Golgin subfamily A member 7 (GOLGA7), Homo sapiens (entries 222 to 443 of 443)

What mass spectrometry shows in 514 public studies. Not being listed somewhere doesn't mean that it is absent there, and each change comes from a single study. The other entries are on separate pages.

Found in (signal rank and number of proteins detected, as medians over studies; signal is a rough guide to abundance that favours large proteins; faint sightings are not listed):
iPSC-derived astrocytes  rank 3900 of 6900 (3 studies, 1300 to 4800)
differentiated neural progenitor cells  rank 3700 of 5900 (1 study)
glioma stem cells  rank 4400 of 8500 (2 studies, 3700 to 5100)
KM12 cells  rank 3900 of 6700 (1 study)
SH-SY5Y cells  rank 4500 of 8700 (7 studies, 2100 to 6300)
cancer-associated fibroblasts  rank 3900 of 6700 (2 studies, 3700 to 4100)
gastric cancer cell lines  rank 4100 of 7500 (1 study)
synovial fibroblasts  rank 3700 of 6000 (1 study)
Hep3B2.1-7 cells  rank 3900 of 6600 (1 study)
1BR3-hTERT cells  rank 4200 of 7400 (1 study)
MCF-7 cells  rank 4300 of 7800 (9 studies, middle half 3500 to 4700)
jejunal enteroids  rank 4000 of 6700 (1 study)
cortical organoids  rank 3600 of 5500 (2 studies, 3000 to 4200)
HL-60 cells  rank 3700 of 5700 (1 study)
KM12C cells  rank 4000 of 6800 (1 study)
midbrain organoids  rank 3900 of 6300 (1 study)
cardiac endothelial cells  rank 4500 of 8400 (1 study)
organotypic epidermis  rank 4000 of 6700 (1 study)
MDA-MB-231 cells  rank 3700 of 5700 (19 studies, middle half 2400 to 4100)
HUVEC  rank 4600 of 8900 (2 studies, 4600 to 4700)
pelvis  rank 3600 of 5400 (1 study)
SK-MEL-147 cells  rank 4400 of 8000 (1 study)
pericytes  rank 4000 of 6500 (1 study)
THP-1 macrophages  rank 3700 of 5500 (3 studies, 3300 to 3700)
SUM159PT cells  rank 4200 of 7200 (1 study)
myocardium  rank 3900 of 6000 (1 study)
liver endothelial cells  rank 4600 of 8400 (1 study)
HMy2.C1R cells  rank 4400 of 7700 (1 study)
HEL cells  rank 3700 of 5500 (1 study)
NALM-6 cells  rank 4500 of 8100 (1 study)
peripheral blood mononuclear cells  rank 4000 of 6300 (3 studies, 3900 to 4100)
KG-1 cells  rank 3900 of 6000 (1 study)
endothelial colony forming cells  rank 4600 of 8300 (1 study)
JJN-3 cells  rank 4600 of 8400 (1 study)
KG-1a cells  rank 3900 of 6000 (1 study)
SNU-423 cells  rank 4100 of 6600 (1 study)
intestinal organoid monolayers (Homo sapiens with microbial community)  rank 4000 of 6300 (1 study)
bone marrow plasma cells  rank 3900 of 5900 (1 study)
blood outgrowth endothelial cells  rank 4600 of 8300 (1 study)
prostate cancer cells  rank 5000 of 9600 (1 study)
A375 cells  rank 4000 of 6100 (7 studies, 3400 to 5200)
osteoblasts  rank 4300 of 7100 (1 study)
NCI-H929 cells  rank 4700 of 8500 (1 study)
embryoid bodies  rank 4400 of 7200 (1 study)
jejunal mucosa  rank 4200 of 6400 (1 study)
kidney endothelial cells  rank 4800 of 8500 (1 study)
SK-N-BE(2) cells (Homo sapiens with Human alphaherpesvirus 3)  rank 3900 of 5600 (1 study)
peripheral blood AML blasts  rank 3900 of 5500 (1 study)
testis  rank 3900 of 5700 (1 study)
brain endothelial cells  rank 4800 of 8500 (1 study)
neural progenitor cells  rank 4000 of 5700 (1 study)
colorectal cancer organoids  rank 4200 of 6300 (2 studies)
ovarian tumor  rank 4800 of 8100 (2 studies, 4700 to 4800)
SK-MEL-2 cells  rank 4700 of 8000 (1 study)
giant cell tumor of bone cells  rank 4400 of 7000 (1 study)
lung endothelial cells  rank 4900 of 8500 (1 study)
OCI-Ly1 cells  rank 4700 of 7900 (1 study)
exocrine pancreas  rank 4400 of 6700 (1 study)
ovarian clear cell carcinoma cells  rank 4200 of 6100 (1 study)
kidney tubulointerstitium  rank 4400 of 6800 (1 study)
cancer cell lines  rank 4500 of 6900 (2 studies, 3900 to 5100)
iPSC-derived astrocytes (Homo sapiens with JC polyomavirus)  rank 4700 of 7600 (1 study)
1321N1 cells  rank 5600 of 11000 (1 study)
aortic endothelial cells  rank 5100 of 8600 (1 study)
pancreas  rank 4400 of 6400 (1 study)
HT-29 cells  rank 5000 of 8300 (4 studies, 3400 to 5500)
fibroblasts (Homo sapiens with Human betaherpesvirus 5)  rank 4500 of 6900 (1 study)
iPSC-derived cardiac cells  rank 4500 of 6800 (1 study)
BT-20 cells  rank 5000 of 8100 (1 study)
LM2 cells  rank 4700 of 7400 (1 study)
bone marrow mesenchymal stem cells  rank 4600 of 7100 (1 study)
mesenchymal stem cells  rank 4600 of 6800 (1 study)
dermal microvascular endothelial cells  rank 4600 of 6700 (2 studies, 4500 to 4600)
iPSC-derived neural cells  rank 5100 of 8300 (1 study)
GSC456 glioblastoma stem cells  rank 4700 of 7000 (1 study)
osteosarcoma cells  rank 4700 of 7100 (1 study)
mesangial cells  rank 4600 of 6800 (1 study)
microglia  rank 4800 of 7200 (1 study)
THP-1 macrophages (Homo sapiens with Vaccinia virus)  rank 4900 of 7200 (1 study)
melanoma cells  rank 5000 of 7400 (1 study)
prostate cancer organoids  rank 4900 of 7100 (1 study)
head and neck squamous cell carcinoma tumor  rank 5600 of 9200 (1 study)
fibroblasts (Homo sapiens with Murine respirovirus)  rank 5000 of 7300 (1 study)
iPSC-derived neuronal cells  rank 5200 of 7600 (1 study)
OPM-2 cells  rank 5400 of 8100 (1 study)
SEM cells  rank 5500 of 8100 (1 study)
medulloblastoma  rank 5600 of 8200 (1 study)
RC-K8 cells  rank 5400 of 7800 (1 study)
lymphoma cell lines  rank 5900 of 9100 (1 study)
medulloblastoma tumor  rank 5600 of 8300 (1 study)
lung  rank 5700 of 8300 (2 studies, 4100 to 7300)
KCNR cells  rank 6100 of 8700 (1 study)

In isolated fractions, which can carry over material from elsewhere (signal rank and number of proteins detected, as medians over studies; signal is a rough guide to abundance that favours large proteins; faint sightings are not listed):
A549 cells, early endosomes (Homo sapiens with Influenza A virus)  rank 320 of 7400 (1 study)
A549 cells, late endosomes (Homo sapiens with Influenza A virus)  rank 350 of 7200 (1 study)
Kelly cells, plasma membrane  rank 250 of 3400 (1 study)
brain white matter, myelin  rank 300 of 4600 (1 study)
PC-3 cells, extracellular vesicles  rank 140 of 670 (1 study)
SK-N-AS cells, plasma membrane  rank 410 of 4400 (1 study)
SK-N-BE(2)-C cells, plasma membrane  rank 490 of 4900 (1 study)
P493-6 cells, membranes  rank 400 of 2700 (1 study)
SH-SY5Y cells, plasma membrane  rank 520 of 4600 (1 study)
ARPE-19 cells, early endosomes  rank 390 of 2600 (1 study)
ARPE-19 cells, extracellular vesicles  rank 340 of 1700 (1 study)
IMR-5 cells, plasma membrane  rank 590 of 4500 (1 study)
cardiac progenitor cells, extracellular vesicles  rank 260 of 880 (1 study)
MDA-MB-231 cells, extracellular vesicles  rank 420 of 2100 (1 study)
NB-EBC1 cells, plasma membrane  rank 660 of 5000 (1 study)
neuroblastoma xenograft, plasma membrane  rank 620 of 4300 (1 study)
C91/PL cells, virions (Homo sapiens with Human T-lymphotropic virus 1)  rank 450 of 2100 (1 study)
LAPC-4 cells, extracellular vesicles  rank 770 of 5600 (1 study)
HEK293T cells, lysosomes  rank 560 of 2700 (1 study)
amniotic fluid, extracellular vesicles  rank 630 of 3400 (1 study)
virions (Zaire ebolavirus with Homo sapiens)  rank 650 of 3300 (1 study)
MCF10A cells, extracellular vesicles  rank 520 of 2100 (1 study)
HEK293 cells, mitochondria  rank 950 of 7000 (2 studies, 600 to 1300)
HEK293T cells, extracellular vesicles  rank 680 of 3400 (2 studies, 240 to 1100)
lung adenocarcinoma cell lines, membranes  rank 550 of 2200 (1 study)
foreskin fibroblasts, nucleus  rank 820 of 4500 (1 study)
iPSC-derived astrocytes, extracellular vesicles  rank 640 of 2700 (1 study)
MOLM-14 cells, extracellular vesicles  rank 660 of 2800 (1 study)
ARPE-19 cells, late endosomes  rank 620 of 2400 (1 study)
K562 cells, mitochondria insoluble fraction  rank 660 of 2700 (1 study)
U2OS cells, mitochondrial membranes  rank 780 of 3600 (1 study)
ascites, extracellular vesicles  rank 740 of 2900 (1 study)
NGP cells, plasma membrane  rank 1000 of 5500 (1 study)
vascular smooth muscle cells, extracellular vesicles  rank 870 of 3900 (1 study)
Jurkat cells, extracellular vesicles  rank 920 of 4100 (2 studies, 880 to 970)
Huh7 cells, nucleus  rank 950 of 4200 (1 study)
NLF cells, plasma membrane  rank 1000 of 4300 (1 study)
IMR-90 cells, soluble fraction  rank 1400 of 7100 (1 study)
NBL-S cells, plasma membrane  rank 1300 of 4800 (1 study)

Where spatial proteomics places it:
plasma membrane (UniProt gives Golgi)  U2OS cells, Flp-In 293 cells, MRC-5 cells, fibroblasts, HFFF2 cells, HCC827 cells, NCI-H322 cells, U251 cells, HEK293 cells, A549 cells

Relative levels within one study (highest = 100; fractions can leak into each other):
hCMEC/D3 cells plasma membrane 100, HBMEC/ciB cells plasma membrane 80, hCMEC/D3 cells crude membranes 51, HBMEC/ciB cells crude membranes 32
BT-549 cells 100, HCC1187 cells 69, HCC1954 cells 64, HCC1937 cells 61, down to HCC70 cells 33
BT-549 cells 100, HCC1937 cells 75, MDA-MB-468 cells 51, SUM185PE cells 50, down to HCC2157 cells 38
RKO cells 100, induced pluripotent stem cells 66, HT-29 cells 49
COR-L24 cells 100, KYSE-270 cells 44, SU.86.86 cells 26, TT cells 22
Huh7 cells 100, SNU-182 cells 74, Hep3B cells 58, PH5CH hepatocytes 57, down to HuH-6 cells 20
Huh7 cells 100, SNU-182 cells 74, PH5CH-LTm cells 59, Hep3B cells 58, down to Huh-6 cells 20
fractions of neural stem cells: nucleus 100, whole 49, cytosol 39
BT-549 cells 100, MDA-MB-231 cells 46, MCF10A cells 26

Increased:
7 days storage vs immediate processing, citrate tube [large extracellular vesicles isolated from blood plasma of healthy adults]: 94-fold (n=3)
adipogenic differentiation (14 days) vs undifferentiated [human bone marrow-derived mesenchymal stromal cells expanded in culture]: 2-fold (n=5)
BT-549 triple-negative breast cancer cells vs non-tumorigenic MCF-10A cells [human BT-549 breast cancer cells vs human MCF-10A breast epithelial cells]: 3.9-fold (n=9)
1% O2 vs 20% O2 for 7 days [primary human coronary artery endothelial cells cultured for 7 days]: 2.4-fold (n=5)
cortical organoids (IDMA medium) vs undifferentiated iPSCs [10-week cortical organoids differentiated from human induced pluripotent stem cells vs human induced pluripotent stem cells (UCLiOO017-A-1 line)]: 1.9-fold (n=3)
STM METTL3 inhibitor vs DMSO [cultured human cells]: 1.4-fold (n=4)
chloroquine vs untreated [human Hap1 cells]: 2.5-fold (n=2)
chloroquine vs untreated, both DDI2 knockout [human Hap1 cells]: 2.7-fold (n=2)
MG132 vs DMSO in complete medium [human HEK293T cells]: 3.6-fold (n=4)
MG132 vs DMSO in cysteine-free medium [human HEK293T cells]: 3.2-fold (n=4)
simvastatin (25 µM, 48 h) vs vehicle control [human HepG2 cells]: 2.5-fold (n=3, technical repeats)
MG132 (from 2 h after infection) vs no MG132, in vaccinia virus infection at 12 h [human HFFF-TERT fibroblasts]: 1.5-fold (n=3)
RSL3 vs vehicle (DMSO) [human HT-1080 fibrosarcoma cells]: 1.4-fold (n=3)
10 mM FAC with copper vs untreated [human Huh7 hepatoma cells]: 1.6-fold (n=4)
day 2 vs day 0 of neuronal differentiation [H9 human embryonic stem cells differentiating into induced neurons by NGN2 induction]: 1.4-fold (n=2)
day 8 vs day 0 of neuronal differentiation [H9 human embryonic stem cells differentiating into induced neurons by NGN2 induction]: 1.3-fold (n=2)
day 10 vs day 0 of neuronal differentiation [H9 human embryonic stem cells differentiating into induced neurons by NGN2 induction]: 1.4-fold (n=2)
day 12 vs day 0 of neuronal differentiation [H9 human embryonic stem cells differentiating into induced neurons by NGN2 induction]: 1.4-fold (n=2)
day 14 of neuronal induction vs undifferentiated iPSCs [human iPSC-derived cells carrying doxycycline-inducible NGN2, cultured feeder-free]: 1.7-fold (n=3)
day 17 of differentiation vs day 0 [human induced pluripotent stem cells differentiated into keratinocytes in culture]: 1.9-fold (n=5)
day 7 of differentiation vs day 0 iPSCs [human Ff-I01 iPSCs differentiated into hepatocyte-like cells in 2D culture]: 1.7-fold (n=3)
day 9 of differentiation vs day 0 iPSCs [human Ff-I01 iPSCs differentiated into hepatocyte-like cells in 2D culture]: 1.7-fold (n=3)
day 11 of differentiation vs day 0 iPSCs [human Ff-I01 iPSCs differentiated into hepatocyte-like cells in 2D culture]: 1.8-fold (n=3)
day 13 of differentiation vs day 0 iPSCs [human Ff-I01 iPSCs differentiated into hepatocyte-like cells in 2D culture]: 2.1-fold (n=3); this study has 2 more such comparisons
chronic BRAF-inhibitor resistant vs parental, both DMSO-treated [human K029A melanoma cells]: 1.6-fold (n=3)
MYLIP knockdown vs non-targeting control [lysosomes isolated by Lyso-IP from human K562 CRISPRi cells (total lysosomal extract)]: 1.6-fold (n=3)
ATP6V1E1 knockdown vs non-targeting control [lysosomes isolated by Lyso-IP from human K562 CRISPRi cells (total lysosomal extract)]: 1.5-fold (n=3)
imatinib-resistant ImR vs parental K562, both drug-free [human K562 chronic myeloid leukemia cells and their imatinib-resistant derivative ImR]: 1.5-fold (n=4)
day 15 of differentiation vs day 0, wild type [human LUHMES cells differentiated towards neurons in culture]: 2-fold (n=3)
palbociclib (7 days) vs DMSO, in serum-containing medium [human MDA-MB-231 breast cancer cells]: 1.6-fold (n=2)
palbociclib (7 days) vs DMSO, serum-free medium for the last 24 h [human MDA-MB-231 breast cancer cells]: 1.3-fold (n=3)
JPH203 plus MK-2206 vs JPH203 alone [human MIA PaCa-2 pancreatic cancer cells]: 1.3-fold (n=3)
DOT1L inhibitor plus EZH2 inhibitor vs DMSO [human OCI-Ly18 diffuse large B cell lymphoma cells]: 1.5-fold (n=4)
day 18 vs day 0 of neuronal induction, 3D culture [human ReNcell neural stem cells differentiated into neurons]: 1.3-fold (n=2)
retinoic acid in 10% FBS for 6 days vs undifferentiated [human SH-SY5Y neuroblastoma cells]: 2.1-fold (n=3)
differentiation for 10 days vs undifferentiated, wild type [human SH-SY5Y neuroblastoma cells]: 1.9-fold (n=3)
2 days after wounding vs 1 day after wounding [full-thickness skin biopsies from leg wounds of healthy older adults]: 5.9-fold (n=14)
7 days after wounding vs 1 day after wounding [full-thickness skin biopsies from leg wounds of healthy older adults]: 4.2-fold (n=14)
TNF plus cycloheximide (4 h) vs before treatment [culture supernatant of human THP-1 cells]: quantified only in 4 h (n=4)
TNF plus cycloheximide (24 h) vs before treatment [culture supernatant of human THP-1 cells]: quantified only in 24 h (n=4)
MVA infection (12 h) vs mock-infected (12 h) [PMA-differentiated human THP-1 macrophages]: 1.6-fold (n=2)
MVA infection with cytosine arabinoside (12 h) vs mock-infected (12 h) [PMA-differentiated human THP-1 macrophages]: 1.4-fold (n=2)
chloroquine vs untreated [small extracellular vesicles from human triple-negative breast cancer cells]: 1.4-fold (n=3)

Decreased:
NS1 G184R vs NS1 G184 virus (dsRNA-binding mutant, F103/M106 background) [human A549 cells]: 1.9-fold (n=6)
PRDX6 knockdown vs control siRNA [human A549 lung carcinoma cells]: quantified only in Control (n=3)
prototypic OROV BeAn infection vs mock [brain organoids derived from human induced pluripotent stem cells]: 1.6-fold (n=3)
ATP5MG-tFT expression vs no fusion protein [human HEK293 Flp-In T-REx cells]: quantified only in no fusion (n=4)
MARCHF6 knockout vs non-targeting control [human HEK293T cells]: 1.3-fold (n=3)
apical-out suspension culture vs Matrigel culture, both in differentiation medium for 6 days [human jejunal enteroids derived from adult stem cells]: 1.8-fold (n=4)
PUM2 siRNA vs non-targeting siRNA [human KGN granulosa tumor cells]: 1.7-fold (n=3)
radioresistant OE33R vs parental radiosensitive OE33P [human OE33 oesophageal adenocarcinoma cells]: 1.8-fold (n=4)
reconditioning with whole blood vs decellularized [tissue-engineered human veins]: 1.3-fold (n=15)
MS chronic inactive lesion vs control white matter [laser-microdissected formalin-fixed post-mortem human brain tissue]: quantified only in control white matter (n=3)

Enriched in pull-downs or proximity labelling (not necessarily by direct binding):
CD47 pull-down vs control vector [anti-HA pull-downs from human glioblastoma cells]: quantified only in CD47 full length (n=3)
ZDHHC20(Y181G) vs wild-type ZDHHC20, both labelled with 18-Bz probe [probe-labelled, click-enriched proteins from human HEK293T cells overexpressing ZDHHC20]: 2.4-fold (n=4)
YnPal probe vs palmitic acid control [NeutrAvidin pull-downs of clicked lipid-probe-labelled proteins from human HEK293T cells]: quantified only in YnPal wild type (n=2)
PXN full-length pull-down vs eDHFR control [Virotrap particle anti-FLAG pull-downs from human HEK293T cells]: quantified only in PXN full-length (n=3)
PXN N-terminal proteoform pull-down vs eDHFR control [Virotrap particle anti-FLAG pull-downs from human HEK293T cells]: quantified only in PXN proteoform (n=3)
alk-16 labelling vs DMSO, both hydroxylamine eluted [click chemistry streptavidin pull-downs (hydroxylamine eluted) from human HEK293T cells]: quantified only in alk-16 (n=3)
hydroxylamine-treated vs no-hydroxylamine control, oleic acid-treated cells [acyl-biotin exchange pull-downs from human umbilical vein endothelial cells (HUVEC)]: quantified only in OA +HA (n=2)
GFP-TSPN6 pull-down vs GFP alone [anti-GFP pull-downs from human MCF-7 cells overexpressing GFP-tagged proteins vs anti-GFP pull-downs from human MCF-7 cells overexpressing GFP]: quantified only in GFP-TSPN6 (n=4)
ZDHHC20(Y181G) vs wild-type ZDHHC20, both labelled with 18-Bz probe [probe-labelled, click-enriched proteins from human PANC-1 cells overexpressing ZDHHC20]: 2.4-fold (n=4)

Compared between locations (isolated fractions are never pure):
density fraction 7 (mitochondria-enriched EVs) vs fraction 4 (endo-lysosomal-enriched EVs) [extracellular vesicles isolated by density gradient from postmortem brain tissue of individuals with Alzheimer's disease]: 2.1-fold higher (n=8)
P1 subpopulation vs unfractionated bulk sEVs [Homo sapiens cardiac progenitor cells extracellular vesicles]: 2.2-fold higher (n=4)
P1 vs P2 subpopulation [small extracellular vesicles from human cardiac progenitor cell cultures, SEC-separated]: 1.7-fold higher (n=4)
membrane/organelle fraction vs cytosol, resting cells [Homo sapiens CD4+ T cells]: 3.9-fold higher (n=3)
fibroblasts vs iPSCs [Homo sapiens]: 1.5-fold higher (n=3)
nuclear vs cytoplasmic fraction, mock-infected [Homo sapiens foreskin fibroblasts]: 16-fold higher (n=3)
plasma membrane vs crude membrane in HBMEC/ciB cells [Homo sapiens HBMEC/ciB cells]: 2.3-fold higher (n=3)
plasma membrane vs crude membrane in hCMEC/D3 cells [Homo sapiens hCMEC/D3 cells]: 1.9-fold higher (n=3)
nuclear fraction vs cytoplasmic fraction [Homo sapiens HEK293F cells]: 2.5-fold higher (n=4)
microsomes vs cell lysate [human HEK293T cells expressing cleavable epitope-tagged REEP5]: 1.9-fold higher (n=3)
HT-29 cells vs iPSCs [Homo sapiens]: 1.3-fold lower (n=3)
30,000 g pellet vs 10,000 g pellet [extracellular vesicles from conditioned medium of human Jurkat cells]: 2.1-fold higher (n=3)
100,000 g pellet vs 10,000 g pellet [extracellular vesicles from conditioned medium of human Jurkat cells]: 3.7-fold higher (n=3)
nucleus vs whole cell input [human neural stem cells]: 1.9-fold higher (n=4)
nucleus vs cytosol [human neural stem cells]: 2.4-fold higher (n=4)
RKO cells vs iPSCs [Homo sapiens]: 1.5-fold higher (n=3)
small extracellular vesicles vs cell lysate [human SW480 colorectal cancer cells]: quantified only in SW480 sEV (n=3)
large extracellular vesicles vs cell lysate [human SW480 colorectal cancer cells]: quantified only in SW480 lEV (n=3)

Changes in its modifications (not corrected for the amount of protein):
K95 ubiquitination (GlyGly-Lys) (Q7Z5G4): SARS-CoV-2 infection (24 h) vs mock [human A549-ACE2 cells]: 3.3-fold higher (n=4)